**Proteins co-purifying with tagged human claudin-7 from dog MDCK-C7 cells**

Claudin-7 is a widely expressed epithelial claudin that is also found outside tight junctions, where it partners with the adhesion molecule EpCAM. Tagged human claudin-7 was expressed in MDCK-C7 dog kidney epithelial cells and captured with GFP-binding nanobodies. Cells expressing free eGFP provided the control pull-downs, and proteins were identified against the dog proteome.

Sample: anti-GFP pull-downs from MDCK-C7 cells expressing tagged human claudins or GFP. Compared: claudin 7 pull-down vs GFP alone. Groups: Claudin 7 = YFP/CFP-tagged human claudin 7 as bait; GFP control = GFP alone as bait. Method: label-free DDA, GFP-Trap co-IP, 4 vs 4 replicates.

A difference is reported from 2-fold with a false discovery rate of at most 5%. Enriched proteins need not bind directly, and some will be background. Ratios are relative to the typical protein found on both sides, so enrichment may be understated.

Of 1443 proteins compared, 23 were enriched.

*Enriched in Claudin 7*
Gene name,Description,Fold,Consistent replicates,q
PPA1,Uncharacterized protein,3.3-fold,4/4,0.02
LASP1,LIM and SH3 protein 1,3.1-fold,4/4,0.002
CSRP1,Cysteine and glycine rich protein 1,2.9-fold,4/4,0.02
SEC61G,Protein transport protein Sec61 subunit gamma,2.8-fold,4/4,0.009
SLC2A1,Solute carrier family 2 member 1,2.7-fold,4/4,0.0002
PDCD6IP,Programmed cell death 6 interacting protein,2.5-fold,4/4,0.04
RNF5,Ring finger protein 5,2.5-fold,4/4,0.01
PPP2R1A,Protein phosphatase 2 scaffold subunit Aalpha,2.5-fold,4/4,0.02
PSME2,Proteasome activator subunit 2,2.4-fold,3/3,0.01
TPM4,Tropomyosin 4,2.4-fold,4/4,0.02
HSPB1,Heat shock protein beta-1,2.3-fold,4/4,0.02
CNN3,Calponin,2.3-fold,4/4,0.02
RPS6KA1,Ribosomal protein S6 kinase,2.2-fold,2/2,0.04
SNRPC,U1 small nuclear ribonucleoprotein C,2.2-fold,4/4,0.01
DDA1,DET1 and DDB1 associated 1,2.2-fold,4/4,0.006
TMEM30A,Cell cycle control protein,2.1-fold,4/4,0.007
UTP20,"UTP20, small subunit processome component",2.1-fold,2/2,0.03
CRIP1,Cysteine rich protein 1,2.1-fold,4/4,0.01
CRIP2,Cysteine rich protein 2,2.1-fold,4/4,0.02

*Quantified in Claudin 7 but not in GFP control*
Symbol,Name,Replicates detected
EPCAM,Epithelial cell adhesion molecule,4/4
EZR,Ezrin,4/4
CNN2,Calponin,4/4
MSH2,DNA mismatch repair protein,4/4

Few proteins were enriched with claudin-7. EpCAM, a known claudin-7 partner, was detected only with the bait, as were ezrin and the calponin CNN2; several other actin-associated LIM-domain and calponin proteins (LASP1, CSRP1, CRIP1, CRIP2 and CNN3) were modestly enriched.